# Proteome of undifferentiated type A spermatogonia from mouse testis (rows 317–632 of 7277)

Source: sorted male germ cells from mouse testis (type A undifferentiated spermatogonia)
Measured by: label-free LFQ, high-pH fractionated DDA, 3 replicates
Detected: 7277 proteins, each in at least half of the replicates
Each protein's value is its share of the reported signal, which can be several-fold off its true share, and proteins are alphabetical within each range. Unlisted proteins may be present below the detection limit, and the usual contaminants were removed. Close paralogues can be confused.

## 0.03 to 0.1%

| symbol | protein name |
| --- | --- |
| Abcf2 | ATP-binding cassette sub-family F member 2 |
| Acaca | Acetyl-CoA carboxylase 1 |
| Acadvl | Very long-chain specific acyl-CoA dehydrogenase, mitochondrial |
| Acat1 | Acetyl-CoA acetyltransferase, mitochondrial |
| Acin1 | Apoptotic chromatin condensation inducer in the nucleus |
| Acot9/Acot10 | Acyl-coenzyme A thioesterase 9, mitochondrial |
| Adh5 | Alcohol dehydrogenase class-3 |
| Adsl | Adenylosuccinate lyase |
| Aifm1 | Apoptosis-inducing factor 1, mitochondrial |
| Aimp1 | Aminoacyl tRNA synthase complex-interacting multifunctional protein 1 |
| Akr1a1 | Aldo-keto reductase family 1 member A1 |
| Akr1b8 | Aldose reductase-related protein 2 |
| Aldh2 | Aldehyde dehydrogenase, mitochondrial |
| Ampd2 | AMP deaminase 2 |
| Anp32a | Acidic leucine-rich nuclear phosphoprotein 32 family member A |
| Anp32b | Acidic leucine-rich nuclear phosphoprotein 32 family member B |
| Anxa11 | Annexin A11 |
| Anxa5 | Annexin A5 |
| Anxa7 | Annexin A7 |
| Ap2b1 | AP-2 complex subunit beta |
| Api5 | Apoptosis inhibitor 5 |
| Arcn1 | Coatomer subunit delta |
| Arf1/Arf3 | ADP-ribosylation factor 1 |
| Arhgdia | Rho GDP-dissociation inhibitor 1 |
| Atp2a2 | Sarcoplasmic/endoplasmic reticulum calcium ATPase 2 |
| Atp5f1c | ATP synthase F(1) complex subunit gamma, mitochondrial |
| Atp5pb | ATP synthase peripheral stalk subunit b, mitochondrial |
| Atp5pd | ATP synthase peripheral stalk subunit d, mitochondrial |
| Atp5po | ATP synthase peripheral stalk subunit OSCP, mitochondrial |
| Atp6v1a | V-type proton ATPase catalytic subunit A |
| Bag6 | Large proline-rich protein BAG6 |
| Baz1b | Tyrosine-protein kinase BAZ1B |
| Bclaf1 | Bcl-2-associated transcription factor 1 |
| Blmh | Bleomycin hydrolase |
| Bub3 | Mitotic checkpoint protein BUB3 |
| Bzw1 | eIF5-mimic protein 2 |
| C1qbp | Complement component 1 Q subcomponent-binding protein, mitochondrial |
| Calu | Calumenin |
| Canx | Calnexin |
| Capg | Macrophage-capping protein |
| Caprin1 | Caprin-1 |
| Cat | Catalase |
| Cdc37 | Hsp90 co-chaperone Cdc37 |
| Cdc5l | Cell division cycle 5-like protein |
| Ciapin1 | Anamorsin |
| Cirbp | Cold-inducible RNA-binding protein |
| Clip2 | CAP-Gly domain-containing linker protein 2 |
| Cnot1 | CCR4-NOT transcription complex subunit 1 |
| Copb1 | Coatomer subunit beta |
| Copb2 | Coatomer subunit beta' |
| Cops2 | COP9 signalosome complex subunit 2 |
| Cops4 | COP9 signalosome complex subunit 4 |
| Coq6 | Ubiquinone biosynthesis monooxygenase COQ6, mitochondrial |
| Coro1c | Coronin-1C |
| Cpne1 | Copine-1 |
| Crabp1 | Cellular retinoic acid-binding protein 1 |
| Csde1 | Cold shock domain-containing protein E1 |
| Csnk2a1 | Casein kinase II subunit alpha |
| Ctsd | Cathepsin D |
| Cul3 | Cullin-3 |
| Cul4b | Cullin-4B |
| Cyb5r3 | NADH-cytochrome b5 reductase 3 |
| Cycs | Cytochrome c, somatic |
| Dbi | Acyl-CoA-binding protein |
| Ddost | Dolichyl-diphosphooligosaccharide--protein glycosyltransferase 48 kDa subunit |
| Ddx17 | Probable ATP-dependent RNA helicase DDX17 |
| Ddx42 | ATP-dependent RNA helicase DDX42 |
| Ddx46 | Probable ATP-dependent RNA helicase DDX46 |
| Ddx6 | Probable ATP-dependent RNA helicase DDX6 |
| Dhx15 | ATP-dependent RNA helicase DHX15 |
| Dis3 | Exosome complex exonuclease RRP44 |
| Dlat | Dihydrolipoyllysine-residue acetyltransferase component of pyruvate dehydrogenase complex, mitochondrial |
| Dmrt1 | Doublesex- and mab-3-related transcription factor 1 |
| Dnaja1 | DnaJ homolog subfamily A member 1 |
| Dpysl2 | Dihydropyrimidinase-related protein 2 |
| Edc4 | Enhancer of mRNA-decapping protein 4 |
| Eea1 | Early endosome antigen 1 |
| Ehd1 | EH domain-containing protein 1 |
| Eif2s1 | Eukaryotic translation initiation factor 2 subunit 1 |
| Eif3c | Eukaryotic translation initiation factor 3 subunit C |
| Eif3d | Eukaryotic translation initiation factor 3 subunit D |
| Eif3f | Eukaryotic translation initiation factor 3 subunit F |
| Eif3i | Eukaryotic translation initiation factor 3 subunit I |
| Eif3l | Eukaryotic translation initiation factor 3 subunit L |
| Eif4g1 | Eukaryotic translation initiation factor 4 gamma 1 |
| Eif5b | Eukaryotic translation initiation factor 5B |
| Elavl1 | ELAV-like protein 1 |
| Eloc | Elongin-C |
| Elp1 | Elongator complex protein 1 |
| Esrp1 | Epithelial splicing regulatory protein 1 |
| Etfa | Electron transfer flavoprotein subunit alpha, mitochondrial |
| Farsa | Phenylalanine--tRNA ligase alpha subunit |
| Farsb | Phenylalanine--tRNA ligase beta subunit |
| Fbl | rRNA 2'-O-methyltransferase fibrillarin |
| Fdps | Farnesyl pyrophosphate synthase |
| Fkbp1a | Peptidyl-prolyl cis-trans isomerase FKBP1A |
| Flnb | Filamin-B |
| Fxr1 | RNA-binding protein FXR1 |
| G3bp2 | Ras GTPase-activating protein-binding protein 2 |
| Ganab | Neutral alpha-glucosidase AB |
| Gart | Trifunctional purine biosynthetic protein adenosine-3 |
| Gcn1 | Stalled ribosome sensor GCN1 |
| Glg1 | Golgi apparatus protein 1 |
| Glrx3 | Glutaredoxin-3 |
| Gnai2 | Guanine nucleotide-binding protein G(i) subunit alpha-2 |
| Gspt1 | Eukaryotic peptide chain release factor GTP-binding subunit ERF3A |
| Gsr | Glutathione reductase, mitochondrial |
| Gsta4 | Glutathione S-transferase A4 |
| H1-0 | Histone H1.0 |
| H1-5 | Histone H1.5 |
| H2bu2/H2bc26/H2bc21 | H2B.U histone 2 |
| H3c2/H3c1 | Histone H3.2 |
| Hars1 | Histidine--tRNA ligase, cytoplasmic |
| Hat1 | Histone acetyltransferase type B catalytic subunit |
| Hcfc1 | Host cell factor 1 |
| Hdac1 | Histone deacetylase 1 |
| Hdac4 | Histone deacetylase 4 |
| Hint1 | Adenosine 5'-monophosphoramidase HINT1 |
| Hk2 | Hexokinase-2 |
| Hmgb3 | High mobility group protein B3 |
| Hmox1 | Heme oxygenase 1 |
| Hmox2 | Heme oxygenase 2 |
| Hnrnpa0 | Heterogeneous nuclear ribonucleoprotein A0 |
| Hnrnpdl | Heterogeneous nuclear ribonucleoprotein D-like |
| Hsd17b4 | Peroxisomal multifunctional enzyme type 2 |
| Idh1 | Isocitrate dehydrogenase [NADP] cytoplasmic |
| Idh2 | Isocitrate dehydrogenase [NADP], mitochondrial |
| Ipo5 | Importin-5 |
| Iqgap1 | Ras GTPase-activating-like protein IQGAP1 |
| Kars1 | Lysine--tRNA ligase |
| Khsrp | Far upstream element-binding protein 2 |
| Kpna2 | Importin subunit alpha-1 |
| Lap3 | Cytosol aminopeptidase |
| Larp7 | La-related protein 7 |
| Lars1 | Leucine--tRNA ligase, cytoplasmic |
| Lcp1 | Plastin-2 |
| Ldha | L-lactate dehydrogenase A chain |
| Ldhb | L-lactate dehydrogenase B chain |
| Lmna | Prelamin-A/C |
| Lrrc47 | Leucine-rich repeat-containing protein 47 |
| Me2 | NAD-dependent malic enzyme, mitochondrial |
| Mif | Macrophage migration inhibitory factor |
| Mki67 | Proliferation marker protein Ki-67 |
| Mov10 | Putative helicase MOV-10 |
| Msn | Moesin |
| Mthfd1 | C-1-tetrahydrofolate synthase, cytoplasmic |
| Mtrex | Exosome RNA helicase MTR4 |
| Mycbp | c-Myc-binding protein |
| Myh10 | Myosin-10 |
| Myl12b | Myosin regulatory light chain 12B |
| Myl6 | Myosin light polypeptide 6 |
| Naca | Nascent polypeptide-associated complex subunit alpha, muscle-specific form |
| Nans | N-acetylneuraminate-9-phosphate synthase |
| Nap1l4 | Nucleosome assembly protein 1-like 4 |
| Ncapd2 | Condensin complex subunit 1 |
| Ndufs1 | NADH-ubiquinone oxidoreductase 75 kDa subunit, mitochondrial |
| Nmt2 | Glycylpeptide N-tetradecanoyltransferase 2 |
| Nono | Non-POU domain-containing octamer-binding protein |
| Nop56 | Nucleolar protein 56 |
| Npc2 | NPC intracellular cholesterol transporter 2 |
| Nploc4 | Nuclear protein localization protein 4 homolog |
| Nsfl1c | NSFL1 cofactor p47 |
| Nsun2 | RNA cytosine C(5)-methyltransferase NSUN2 |
| Nup155 | Nuclear pore complex protein Nup155 |
| Nup98 | Nuclear pore complex protein Nup98-Nup96 |
| Ogdh | 2-oxoglutarate dehydrogenase complex component E1 |
| Paics | Bifunctional phosphoribosylaminoimidazole carboxylase/phosphoribosylaminoimidazole succinocarboxamide synthetase |
| Pald1 | Paladin |
| Pc | Pyruvate carboxylase, mitochondrial |
| Pcbp1 | Poly(rC)-binding protein 1 |
| Pcm1 | Pericentriolar material 1 protein |
| Pdcd11 | Protein RRP5 homolog |
| Pdcd5 | Programmed cell death protein 5 |
| Pdcd6ip | Programmed cell death 6-interacting protein |
| Pdhb | Pyruvate dehydrogenase E1 component subunit beta, mitochondrial |
| Pdia6 | Protein disulfide-isomerase A6 |
| Pdxdc1 | Pyridoxal-dependent decarboxylase domain-containing protein 1 |
| Pfas | Phosphoribosylformylglycinamidine synthase |
| Pgk1 | Phosphoglycerate kinase 1 |
| Piwil2 | Piwi-like protein 2 |
| Plec | Plectin |
| Plin3 | Perilipin-3 |
| Polr2a | DNA-directed RNA polymerase II subunit RPB1 |
| Polr2b | DNA-directed RNA polymerase II subunit RPB2 |
| Ppp2cb | Serine/threonine-protein phosphatase 2A catalytic subunit beta isoform |
| Ppp2r1b | Serine/threonine-protein phosphatase 2A 65 kDa regulatory subunit A beta isoform |
| Prdx2 | Peroxiredoxin-2 |
| Prdx5 | Peroxiredoxin-5, mitochondrial |
| Prdx6 | Peroxiredoxin-6 |
| Prpf6 | Pre-mRNA-processing factor 6 |
| Prrc2c | Protein PRRC2C |
| Psat1 | Phosphoserine aminotransferase |
| Psma2 | Proteasome subunit alpha type-2 |
| Psma4 | Proteasome subunit alpha type-4 |
| Psma6 | Proteasome subunit alpha type-6 |
| Psmb4 | Proteasome subunit beta type-4 |
| Psmb6 | Proteasome subunit beta type-6 |
| Psmd1 | 26S proteasome non-ATPase regulatory subunit 1 |
| Psmd3 | 26S proteasome non-ATPase regulatory subunit 3 |
| Psmd5 | 26S proteasome non-ATPase regulatory subunit 5 |
| Psmd6 | 26S proteasome non-ATPase regulatory subunit 6 |
| Psmd7 | 26S proteasome non-ATPase regulatory subunit 7 |
| Psme1 | Proteasome activator complex subunit 1 |
| Psme3 | Proteasome activator complex subunit 3 |
| Ptbp1 | Polypyrimidine tract-binding protein 1 |
| Ptbp3 | Polypyrimidine tract-binding protein 3 |
| Ptges3 | Prostaglandin E synthase 3 |
| Puf60 | Poly(U)-binding-splicing factor PUF60 |
| Pygb | Glycogen phosphorylase, brain form |
| Qars1 | Glutamine--tRNA ligase |
| Rab1a | Ras-related protein Rab-1A |
| Rab1b | Ras-related protein Rab-1B |
| Rad23b | UV excision repair protein RAD23 homolog B |
| Raly | RNA-binding protein Raly |
| Rbm14 | RNA-binding protein 14 |
| Rbm3 | RNA-binding protein 3 |
| Rbmyf9/Rbmy | RNA-binding motif protein, Y chromosome, family 9 |
| Rpa1 | Replication protein A 70 kDa DNA-binding subunit |
| Rpl13a | Large ribosomal subunit protein uL13 |
| Rpl15 | Large ribosomal subunit protein eL15 |
| Rpl17 | Large ribosomal subunit protein uL22 |
| Rpl18a | Large ribosomal subunit protein eL20 |
| Rpl19 | Large ribosomal subunit protein eL19 |
| Rpl22 | Large ribosomal subunit protein eL22 |
| Rpl24 | Large ribosomal subunit protein eL24 |
| Rpl27a | Large ribosomal subunit protein uL15 |
| Rpl28 | Large ribosomal subunit protein eL28 |
| Rpl30 | Large ribosomal subunit protein eL30 |
| Rpl34 | Large ribosomal subunit protein eL34 |
| Rpl35a | Large ribosomal subunit protein eL33 |
| Rpl38 | Large ribosomal subunit protein eL38 |
| Rpl9 | Large ribosomal subunit protein uL6 |
| Rpn2 | Dolichyl-diphosphooligosaccharide--protein glycosyltransferase subunit 2 |
| Rps11 | Small ribosomal subunit protein uS17 |
| Rps14 | Small ribosomal subunit protein uS11 |
| Rps15 | Small ribosomal subunit protein uS19 |
| Rps16 | Small ribosomal subunit protein uS9 |
| Rps17 | Small ribosomal subunit protein eS17 |
| Rps20 | Small ribosomal subunit protein uS10 |
| Rps21 | Small ribosomal subunit protein eS21 |
| Rps5 | Small ribosomal subunit protein uS7 |
| Rrbp1 | Ribosome-binding protein 1 |
| Rsl1d1 | Ribosomal L1 domain-containing protein 1 |
| RTRAF | RNA transcription, translation and transport factor protein |
| Ruvbl1 | RuvB-like 1 |
| Ruvbl2 | RuvB-like 2 |
| Safb | Scaffold attachment factor B1 |
| Samhd1 | Deoxynucleoside triphosphate triphosphohydrolase SAMHD1 |
| Sarnp | SAP domain-containing ribonucleoprotein |
| Sars1 | Serine--tRNA ligase, cytoplasmic |
| Sart1 | U4/U6.U5 tri-snRNP-associated protein 1 |
| Sbno1 | Protein strawberry notch homolog 1 |
| Sdhb | Succinate dehydrogenase [ubiquinone] iron-sulfur subunit, mitochondrial |
| Septin2 | Septin-2 |
| Sf1 | Splicing factor 1 |
| Sgpl1 | Sphingosine-1-phosphate lyase 1 |
| Skp1 | S-phase kinase-associated protein 1 |
| Slc25a4 | ADP/ATP translocase 1 |
| Slc25a5 | ADP/ATP translocase 2 |
| Smarcc1 | SWI/SNF complex subunit SMARCC1 |
| Smc1a | Structural maintenance of chromosomes protein 1A |
| Smc1b | Structural maintenance of chromosomes protein 1B |
| Smc2 | Structural maintenance of chromosomes protein 2 |
| Smc4 | Structural maintenance of chromosomes protein 4 |
| Snrnp40 | U5 small nuclear ribonucleoprotein 40 kDa protein |
| Snrnp70 | U1 small nuclear ribonucleoprotein 70 kDa |
| Snrpa1 | U2 small nuclear ribonucleoprotein A' |
| Snrpd3 | Small nuclear ribonucleoprotein Sm D3 |
| Snrpg | Small nuclear ribonucleoprotein G |
| Srrm2 | Serine/arginine repetitive matrix protein 2 |
| Srsf1 | Serine/arginine-rich splicing factor 1 |
| Srsf3 | Serine/arginine-rich splicing factor 3 |
| Srsf5 | Serine/arginine-rich splicing factor 5 |
| Stmn1 | Stathmin |
| Strap | Serine-threonine kinase receptor-associated protein |
| Sub1 | Activated RNA polymerase II transcriptional coactivator p15 |
| Tardbp | TAR DNA-binding protein 43 |
| Tars1 | Threonine--tRNA ligase 1, cytoplasmic |
| Tcerg1 | Transcription elongation regulator 1 |
| Tjp1 | Tight junction protein 1 |
| Tmed10 | Transmembrane emp24 domain-containing protein 10 |
| Tmpo | Lamina-associated polypeptide 2, isoforms alpha/zeta |
| Tomm34 | Mitochondrial import receptor subunit TOM34 |
| Tpi1 | Triosephosphate isomerase |
| Tpm3 | Tropomyosin alpha-3 chain |
| Tpt1 | Translationally-controlled tumor protein |
| Trap1 | Heat shock protein 75 kDa, mitochondrial |
| Trim71 | E3 ubiquitin-protein ligase TRIM71 |
| Tsn | Translin |
| Tubb2b | Tubulin beta-2B chain |
| Twf2 | Twinfilin-2 |
| U2af2 | Splicing factor U2AF 65 kDa subunit |
| U2surp | U2 snRNP-associated SURP motif-containing protein |
| Uba2 | SUMO-activating enzyme subunit 2 |
| Uba6 | Ubiquitin-like modifier-activating enzyme 6 |
| Ube2l3 | Ubiquitin-conjugating enzyme E2 L3 |
| Ube4b | Ubiquitin conjugation factor E4 B |
| Ubr4 | E3 ubiquitin-protein ligase UBR4 |
| Ubtf | Nucleolar transcription factor 1 |
| Uggt1 | UDP-glucose:glycoprotein glucosyltransferase 1 |
| Umps | Uridine 5'-monophosphate synthase |
| Upf1 | Regulator of nonsense transcripts 1 |
| Uqcrc1 | Cytochrome b-c1 complex subunit 1, mitochondrial |
| Uqcrc2 | Cytochrome b-c1 complex subunit 2, mitochondrial |
| Uso1 | General vesicular transport factor p115 |
| Usp26 | Ubiquitin carboxyl-terminal hydrolase 26 |
| Usp7 | Ubiquitin carboxyl-terminal hydrolase 7 |
| Usp9x | Ubiquitin carboxyl-terminal hydrolase 9X |
| Vapa | Vesicle-associated membrane protein-associated protein A |
| Vat1 | Synaptic vesicle membrane protein VAT-1 homolog |
| Vdac1 | Non-selective voltage-gated ion channel VDAC1 |
| Wdhd1 | WD repeat and HMG-box DNA-binding protein 1 |
| Xrcc5 | X-ray repair cross-complementing protein 5 |
| Xrn2 | 5'-3' exoribonuclease 2 |
| Ywhab | 14-3-3 protein beta/alpha |
| Ywhaq | 14-3-3 protein theta |